# PF3D7_1118800 – Actin-related protein 2/3 complex subunit 1, putative in Plasmodium falciparum

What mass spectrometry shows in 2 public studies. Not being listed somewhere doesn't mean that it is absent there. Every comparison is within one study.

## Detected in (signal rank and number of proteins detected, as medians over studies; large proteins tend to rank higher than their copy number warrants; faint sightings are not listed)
- stage V gametocytes | no. 1400 of 2300 (1 study)
- cultured cells | no. 2700 of 4100 (1 study)

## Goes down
- Plasmodium falciparum parasites in cultured human red blood cells, whole cell lysate | GID2 knockout vs wild type | 1.8x (n=5)
- Plasmodium falciparum gametocytes in cultured human red blood cells | GD1 knockout vs wild type, day 5 | 1.6x (n=5)
- Plasmodium falciparum IGP2 gametocytes in cultured human red blood cells | DPL deletion vs wild type, day 12 | 1.6x (n=4)